# RNA-binding motif, single-stranded-interacting protein 2 (RBMS2), Homo sapiens (entries 1 to 180 of 361)

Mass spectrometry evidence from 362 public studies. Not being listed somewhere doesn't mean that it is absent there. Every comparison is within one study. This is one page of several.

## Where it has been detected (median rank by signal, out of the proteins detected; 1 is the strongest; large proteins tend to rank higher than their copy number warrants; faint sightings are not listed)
• IMR-90 cells | no. 600 of 7500 (1 study)
• CaOV3 cells | no. 640 of 5000 (1 study)
• ACHN cells | no. 630 of 3400 (1 study)
• low-grade serous ovarian carcinoma cell lines | no. 830 of 5500 (1 study)
• SNU-C5 cells (Homo sapiens with Escherichia coli) | no. 1100 of 9100 (1 study)
• SNU-C5 cells | no. 1000 of 8000 (1 study)
• JHOC-5 cells | no. 1000 of 6900 (2 studies, 520 to 1500)
• IGROV1 cells | no. 890 of 5200 (1 study)
• aortic smooth muscle cells | no. 990 of 5300 (1 study)
• ECRF24 cells | no. 820 of 3300 (1 study)
• H226 cells | no. 830 of 3100 (1 study)
• EA.hy926 cells | no. 1300 of 7900 (2 studies, 1100 to 1600)
• MRC-5 cells (Homo sapiens with Simian adenovirus Y25 with Severe acute respiratory syndrome coronavirus 2) | no. 1200 of 5900 (1 study)
• EGI-1 cells | no. 1200 of 5800 (1 study)
• NIH:OVCAR-3 cells | no. 1100 of 4900 (1 study)
• SK-OV-3 cells | no. 1100 of 4800 (3 studies, 640 to 2600)
• intrahepatic cholangiocarcinoma cell lines | no. 840 of 2700 (1 study)
• MRC-5 cells | no. 1100 of 4700 (2 studies, 1000 to 1200)
• Caki-1 cells | no. 1000 of 3400 (1 study)
• HaCaT cells (Homo sapiens with Human alphaherpesvirus 1) | no. 1300 of 5800 (1 study)
• cardiac organoids | no. 1400 of 6600 (1 study)
• KURAMOCHI cells | no. 1300 of 5100 (1 study)
• NCI-H292 cells | no. 1500 of 6000 (1 study)
• SU.86.86 cells | no. 1800 of 7900 (1 study)
• cultured breast cell line | no. 1700 of 6900 (1 study)
• K029A cells | no. 1600 of 6300 (1 study)
• LPS141 cells | no. 1600 of 6600 (1 study)
• fibroblasts (Homo sapiens with Murine respirovirus) | no. 1800 of 7300 (1 study)
• mesangial cells | no. 1900 of 6800 (1 study)
• Patu-T cells | no. 1200 of 2800 (1 study)
• hCMEC/D3 cells | no. 1700 of 5500 (2 studies, 1600 to 1800)
• NCI-H2030 cells | no. 1700 of 5600 (2 studies, 1400 to 2000)
• Panc 10.05 cells | no. 1700 of 5500 (1 study)
• amniotic fluid cells | no. 1200 of 2700 (1 study)
• HFFF-TERT fibroblasts (Homo sapiens with Vaccinia virus) | no. 2000 of 6900 (2 studies, 1600 to 2300)
• HMC3 cells | no. 2100 of 8100 (2 studies, 2000 to 2200)
• BJ-5ta cells | no. 1900 of 6400 (1 study)
• SKOV3-IP1 cells | no. 1900 of 6300 (1 study)
• HT-1080 cells | no. 2200 of 8200 (3 studies, 1800 to 3200)
• brain endothelial cells | no. 2200 of 8500 (1 study)
• blood outgrowth endothelial cells | no. 2200 of 8300 (1 study)
• HFFF-TERT fibroblasts | no. 2000 of 6900 (2 studies, 1700 to 2300)
• Caki-2 cells | no. 1400 of 3300 (1 study)
• giant cell tumor of bone cells | no. 2100 of 7000 (1 study)
• kidney endothelial cells | no. 2300 of 8500 (1 study)
• HUVEC-CS cells | no. 1900 of 5900 (1 study)
• mammary epithelial and breast cancer cell lines | no. 1700 of 4300 (1 study)
• H441 cells | no. 2200 of 7600 (3 studies, 1500 to 2500)
• HFF-1 cells | no. 1900 of 5400 (3 studies, 1900 to 2400)
• liver endothelial cells | no. 2400 of 8400 (1 study)
• fibroblasts | no. 1900 of 5700 (6 studies, 230 to 2600)
• OVSAHO cells | no. 1800 of 5000 (1 study)
• aortic endothelial cells | no. 2400 of 8600 (1 study)
• HFF-1 cells (Homo sapiens with Human betaherpesvirus 5) | no. 1800 of 5100 (1 study)
• lung endothelial cells | no. 2400 of 8500 (1 study)
• gingival fibroblasts (Homo sapiens with Human alphaherpesvirus 1) | no. 1900 of 5200 (1 study)
• Calu-3 cells (Homo sapiens with Severe acute respiratory syndrome coronavirus 2) | no. 2300 of 7400 (4 studies, 1900 to 2900)
• dermal lymphatic endothelial cells | no. 1900 of 4600 (1 study)
• hTERT RPE-1 cells | no. 2300 of 7100 (3 studies, 1800 to 3300)
• HFFF-TERT fibroblasts (Homo sapiens with Human betaherpesvirus 5) | no. 2300 of 7000 (2 studies, 1700 to 2900)
• PL45 cells | no. 1400 of 2500 (1 study)
• DU145 cells | no. 2200 of 6200 (2 studies, 2100 to 2300)
• RCC4 cells | no. 2200 of 6300 (1 study)
• lung microvascular endothelial cells | no. 1900 of 4600 (1 study)
• cardiac endothelial cells | no. 2600 of 8400 (1 study)
• Calu-3 cells | no. 2500 of 7400 (2 studies, 1900 to 3000)
• hepatic stellate cells | no. 2300 of 6400 (1 study)
• A375R cells | no. 2200 of 5600 (1 study)
• luminal progenitor cells | no. 2200 of 5800 (1 study)
• mesenchymal stem cells | no. 2400 of 6900 (2 studies, 2100 to 2700)
• HPAF-II cells | no. 2000 of 4900 (1 study)
• A431 cells | no. 2600 of 8000 (2 studies, 1700 to 3400)
• pancreatic cancer cell lines | no. 1700 of 3500 (1 study)
• TIG-3 cells | no. 2400 of 6700 (1 study)
• proximal tubular epithelial cells | no. 2300 of 6400 (1 study)
• A1847 cells | no. 2000 of 4400 (1 study)
• SUIT-2 cells | no. 1400 of 2300 (2 studies, 1200 to 1700)
• H1299 cells | no. 2600 of 7300 (3 studies, 2600 to 4200)
• PC-3 cells | no. 2500 of 7000 (4 studies, 740 to 3600)
• LX-2 cells | no. 2600 of 7300 (2 studies, 2500 to 2600)
• A549-hACE2 cells (Homo sapiens with Severe acute respiratory syndrome coronavirus 2) | no. 2500 of 6700 (1 study)
• cancer-associated fibroblasts | no. 2500 of 6700 (2 studies, 1600 to 3400)
• A549-hACE2 cells | no. 2500 of 6700 (1 study)
• keratinocytes | no. 2100 of 4600 (2 studies)
• A549-ACE2 cells (Homo sapiens with Severe acute respiratory syndrome-related coronavirus) | no. 2100 of 4800 (1 study)
• WI-38 cells | no. 1600 of 2500 (1 study)
• A549 cells (Homo sapiens with Severe acute respiratory syndrome coronavirus 2) | no. 2400 of 6000 (2 studies, 2000 to 2800)
• dental pulp stem cells | no. 2100 of 4400 (1 study)
• SiHa cells (Homo sapiens with Human papillomavirus type 16) | no. 2000 of 3900 (1 study)
• SW480 cells | no. 2800 of 7900 (5 studies, 1300 to 2900)
• MDA-MB-231 cells | no. 2100 of 4600 (26 studies, middle half 1700 to 2600)
• A549 cells | no. 2700 of 7100 (20 studies, middle half 2100 to 3400)
• HMEC-1 cells | no. 1900 of 3300 (1 study)
• endothelial colony forming cells | no. 2900 of 8300 (1 study)
• umbilical vein endothelial cells | no. 2500 of 5900 (3 studies, 1400 to 2600)
• skin fibroblasts | no. 2200 of 4400 (7 studies, 1600 to 3000)
• dermal fibroblasts | no. 2500 of 5800 (6 studies, 1800 to 5300)
• AsPC-1 cells | no. 2700 of 6700 (1 study)
• ES-2 cells | no. 2300 of 4800 (1 study)
• brain microvascular endothelial cells | no. 2400 of 5300 (3 studies, 1400 to 3400)
• SK-MEL-147 cells | no. 3000 of 8000 (1 study)
• HUVEC | no. 2700 of 6500 (5 studies, 2600 to 3600)
• Hs 578T cells | no. 2500 of 5800 (1 study)
• SCaBER cells | no. 2500 of 5400 (1 study)
• bone marrow mesenchymal stem cells | no. 2800 of 7100 (1 study)
• bone marrow mesenchymal progenitor cells | no. 2000 of 3500 (1 study)
• BT-20 cells | no. 2200 of 4000 (1 study)
• lung adenocarcinoma cells | no. 2900 of 7100 (2 studies, 2000 to 3800)
• anterior lens capsule | no. 2600 of 5500 (1 study)
• DKFZ-BT40 cells | no. 2600 of 5600 (1 study)
• valve interstitial cells | no. 3000 of 7600 (1 study)
• pancreas | no. 2800 of 6400 (1 study)
• A549 cells (Homo sapiens with Simian adenovirus Y25 with Severe acute respiratory syndrome coronavirus 2) | no. 2800 of 6400 (1 study)
• T24 cells | no. 3100 of 7700 (2 studies, 2400 to 3800)
• bronchial epithelial cells (Homo sapiens with Severe acute respiratory syndrome coronavirus 2) | no. 2600 of 5400 (1 study)
• cholangiocytes | no. 3100 of 7500 (1 study)
• A549 cells (Homo sapiens with Influenza A virus) | no. 3300 of 8600 (3 studies, 3000 to 3500)
• Huh7 cells | no. 3100 of 7800 (6 studies, 2000 to 4200)
• cardiac fibroblasts | no. 2200 of 3900 (1 study)
• fibroblasts (Homo sapiens with Human betaherpesvirus 5) | no. 3000 of 6900 (1 study)
• fibroblasts (Homo sapiens with human cytomegalovirus) | no. 2900 of 6600 (1 study)
• colorectal tumor | no. 3600 of 10000 (1 study)
• osteoblasts | no. 3100 of 7100 (1 study)
• N/TERT-1 keratinocytes | no. 3000 of 6900 (1 study)
• skin | no. 2500 of 4700 (1 study)
• SW1990 cells | no. 3100 of 7000 (1 study)
• SUM159PT cells | no. 2700 of 5500 (3 studies, 2100 to 3000)
• AC16 cells | no. 3000 of 6500 (2 studies, 2600 to 3400)
• bronchial epithelial cells (Homo sapiens with Severe acute respiratory syndrome-related coronavirus) | no. 2800 of 5400 (1 study)
• PANC-1 cells | no. 3100 of 6800 (2 studies, 2400 to 3800)
• foreskin fibroblasts | no. 2600 of 4900 (2 studies, 540 to 4700)
• MCF10A cells | no. 3100 of 6800 (6 studies, 1200 to 4100)
• SNU-423 cells | no. 3100 of 6600 (1 study)
• dermal microvascular endothelial cells | no. 3100 of 6700 (2 studies, 2800 to 3400)
• Ishikawa cells | no. 2400 of 3900 (1 study)
• Huh7 cells (Homo sapiens with Severe acute respiratory syndrome coronavirus 2) | no. 2500 of 4200 (1 study)
• SW620 cells | no. 3200 of 7200 (2 studies, 2800 to 3700)
• CuFi-5 cells | no. 2300 of 3700 (1 study)
• osteosarcoma cells | no. 3200 of 7100 (1 study)
• RPE1 cells | no. 2800 of 5100 (2 studies, 2600 to 2900)
• renal proximal tubular epithelial cells (Homo sapiens with BK polyomavirus) | no. 3300 of 7500 (1 study)
• HFFF2 cells | no. 3200 of 6700 (1 study)
• thoracic aorta | no. 3200 of 6800 (1 study)
• HaCaT cells | no. 3600 of 8400 (3 studies, 1300 to 3900)
• renal proximal tubular epithelial cells | no. 3400 of 7500 (1 study)
• coronary artery endothelial cells | no. 2700 of 4800 (2 studies, 2300 to 3100)
• astrocytes | no. 2700 of 4800 (2 studies, 2600 to 2900)
• N/TERT keratinocytes | no. 2700 of 4700 (1 study)
• A549-ACE2 cells (Homo sapiens with Severe acute respiratory syndrome coronavirus 2) | no. 2900 of 5500 (2 studies, 2100 to 3800)
• lung tumor | no. 3300 of 6800 (2 studies, 2500 to 4100)
• OVCAR-8 cells | no. 3200 of 6300 (2 studies, 2800 to 3500)
• MIA PaCa-2 cells | no. 3100 of 6100 (3 studies, 1400 to 3700)
• Caco-2 cells | no. 3300 of 7100 (2 studies, 2700 to 4000)
• ERα-CALUX cells | no. 2700 of 4700 (1 study)
• liver sinusoidal endothelial cells | no. 3300 of 6800 (1 study)
• astrocytes (Homo sapiens with Human immunodeficiency virus 1 with Severe acute respiratory syndrome coronavirus 2) | no. 3000 of 5600 (1 study)
• bone marrow mesenchymal stromal cells | no. 2800 of 4800 (2 studies, 2400 to 3200)
• AGS cells | no. 2900 of 5300 (3 studies, 2800 to 3200)
• bronchial epithelial cells | no. 3000 of 5500 (1 study)
• astrocytes (Homo sapiens with Severe acute respiratory syndrome coronavirus 2) | no. 3000 of 5600 (1 study)
• HBEC3-KT cells | no. 2800 of 4600 (1 study)
• U2OS cells | no. 3500 of 7400 (7 studies, 2700 to 5500)
• SH-SY5Y cells | no. 3600 of 7500 (3 studies, 3500 to 6300)
• endothelial cells | no. 2700 of 4300 (1 study)
• iPSC-derived endothelial cells | no. 3400 of 6700 (1 study)
• BLM cells | no. 3600 of 7700 (1 study)
• A549-ACE2 cells | no. 3000 of 5300 (2 studies, 2100 to 4000)
• iPSC-derived astrocytes | no. 3400 of 6900 (2 studies, 2600 to 4300)
• BE(2)-C cells | no. 3600 of 7400 (1 study)
• MelJuSo cells | no. 3400 of 6700 (1 study)
• urothelial cells | no. 3600 of 7500 (1 study)
• urothelial cells (Homo sapiens with BK polyomavirus) | no. 3700 of 7500 (1 study)
• A673 cells | no. 3400 of 6300 (1 study)
• kidney tubular epithelial cells | no. 4100 of 9200 (1 study)
• cancer cell lines | no. 3400 of 6600 (1 study)
• SCC13 cells | no. 2800 of 4400 (1 study)
• HK-2 cells (Homo sapiens with Severe acute respiratory syndrome coronavirus 2) | no. 2800 of 4300 (1 study)
• SK-MEL-2 cells | no. 3500 of 6600 (1 study)
• U-87 MG cells | no. 3700 of 7400 (1 study)
• A375 cells | no. 3500 of 6500 (8 studies, middle half 3100 to 3700)